## hrpr-1 – RRM domain-containing protein, Caenorhabditis elegans

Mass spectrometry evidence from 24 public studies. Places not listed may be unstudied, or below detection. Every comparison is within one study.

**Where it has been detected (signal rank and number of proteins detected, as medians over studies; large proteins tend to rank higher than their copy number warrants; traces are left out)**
- embryo  rank 140 of 1900 (1 study)
- gonad  rank 190 of 2500 (1 study)
- whole animal  rank 390 of 4700 (4 studies, 280 to 430)
- whole organism  rank 450 of 3500 (5 studies, 230 to 570)
- young adult  rank 420 of 3000 (2 studies, 400 to 440)
- L4 larva  rank 370 of 1700 (1 study)
- whole body  rank 420 of 1200 (4 studies, 390 to 490)
- intestine  rank 600 of 2100 (1 study)
- adult worm  rank 650 of 2100 (1 study)
- whole worm  rank 640 of 1400 (1 study)

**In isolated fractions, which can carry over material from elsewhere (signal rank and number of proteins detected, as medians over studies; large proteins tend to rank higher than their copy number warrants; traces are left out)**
- whole animal, polysomes  rank 250 of 2900 (1 study)
- whole-animal lysate, soluble fraction  rank 410 of 4000 (1 study)
- whole animal, insoluble fraction  rank 510 of 3900 (1 study)
- whole-animal lysate, insoluble fraction  rank 640 of 2700 (1 study)

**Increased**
- insoluble protein aggregates from Caenorhabditis elegans; day 6 vs day 0, wild type: 1.8-fold (n=3)
- insoluble fraction of lysate from non-synchronized hsp-17 deletion Caenorhabditis elegans heated at 37 °C; added Hsp16.2 vs no added chaperone: 5-fold (n=4)
- insoluble fraction of lysate from non-synchronized hsp-17 deletion Caenorhabditis elegans heated at 37 °C; added Sip1 vs no added chaperone: 1.9-fold (n=4)

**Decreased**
- single whole adult Caenorhabditis elegans worms; adult day 5 vs adult day 1: 1.9-fold (n=11)

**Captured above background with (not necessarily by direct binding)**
- anti-GFP nanobody pull-downs from embryo extracts of C. elegans expressing GFP-3xFLAG-CMTR-1; GFP-CMTR-1 pull-down vs control beads: 8.2-fold (n=4)
- RNA pull-downs from UV-crosslinked young adult Caenorhabditis elegans lysates; gfp::lin-41 mRNA pulldown vs no-target control: 4.2-fold (n=3)
- RNA pull-downs from UV-crosslinked young adult Caenorhabditis elegans lysates; gld-1::gfp mRNA pulldown vs no-target control: 6.3-fold (n=3)
- RNA pull-downs of endogenous transcripts from UV-crosslinked young adult Caenorhabditis elegans N2 lysates; gld-1 mRNA pulldown vs no-target control: 4.9-fold (n=2)
- oligo(dT) pull-downs from young adult wild-type Caenorhabditis elegans worms; UV-crosslinked vs non-crosslinked oligo(dT) capture, wild type: 31-fold (n=2)

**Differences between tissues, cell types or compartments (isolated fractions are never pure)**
- Caenorhabditis elegans; gonad vs intestine, single-worm tissue: 3.3-fold higher (n=6)
- Caenorhabditis elegans; gonad vs intestine, tissue pooled from five worms: 2.4-fold higher (n=4)
- Caenorhabditis elegans; gonad vs intestine: 3.8-fold higher (n=3)